== Oligopeptidase B (ZMO0490) in Zymomonas mobilis ==

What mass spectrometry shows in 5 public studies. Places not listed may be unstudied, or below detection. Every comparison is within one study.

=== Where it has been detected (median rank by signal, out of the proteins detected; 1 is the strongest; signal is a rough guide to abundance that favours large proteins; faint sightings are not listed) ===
cultured cells — no. 470 of 1500 (5 studies, 370 to 600)

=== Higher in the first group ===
cell pellets of Zymomonas mobilis ZM4 expressing Caulobacter crescentus glycosyl hydrolase GH3; cellobiose-adapted growth vs glucose growth: 1.5-fold (n=3)
Zymomonas mobilis ZM4 cells grown in rich medium with glucose; aerobic vs anaerobic growth, rich medium, growth phase: 1.9-fold (n=3)
Zymomonas mobilis ZM4 cells grown in rich medium with glucose; aerobic vs anaerobic growth, rich medium, stationary phase: 2.6-fold (n=3)
Zymomonas mobilis ZM4 cells grown in minimal medium with glucose vs Zymomonas mobilis ZM4 cells grown in rich medium with glucose; minimal vs rich medium, anaerobic, growth phase: 1.6-fold (n=3)
Zymomonas mobilis ZM4 cells grown in minimal medium with glucose vs Zymomonas mobilis ZM4 cells grown in rich medium with glucose; minimal vs rich medium, anaerobic, stationary phase: 2-fold (n=3)
Zymomonas mobilis ZM4 cultures grown anaerobically; 0.6 M ethanol vs untreated minimal medium: 1.5-fold (n=3)
Zymomonas mobilis ZM4 cultures grown anaerobically; 0.8 M ethanol vs untreated minimal medium: 1.6-fold (n=3)
Zymomonas mobilis ZM4 cultures grown anaerobically; 0.1 M isobutanol vs untreated minimal medium: 1.7-fold (n=4)
Zymomonas mobilis ZM4 cultures grown anaerobically; 0.15 M isobutanol vs untreated minimal medium: 2.1-fold (n=4)